fliS (Flagellar secretion chaperone FliSB) in Pseudomonas aeruginosa

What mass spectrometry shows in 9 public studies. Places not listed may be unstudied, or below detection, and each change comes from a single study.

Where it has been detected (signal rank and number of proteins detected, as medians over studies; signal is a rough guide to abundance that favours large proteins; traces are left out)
* cultured cells; rank 1500 of 2800 (9 studies, middle half 1200 to 1700)
* cultured cells (Pseudomonas aeruginosa with Pseudomonas phage phiKZ); rank 1600 of 3300 (1 study)

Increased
* carbenicillin (4 h) vs untreated 4 h control — Pseudomonas aeruginosa clinical isolate LESB58 grown in cation-adjusted Mueller-Hinton broth — 1.5x (n=4)
* nutrient-replete growth vs 48 h nitrogen starvation — Pseudomonas aeruginosa UCBPP-PA14 cells in MOPS minimal medium — 1.6x (n=4)

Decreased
* 24 h carbon starvation (after nitrogen starvation) vs 48 h nitrogen starvation — Pseudomonas aeruginosa UCBPP-PA14 cells in MOPS minimal medium — 3.1x (n=4)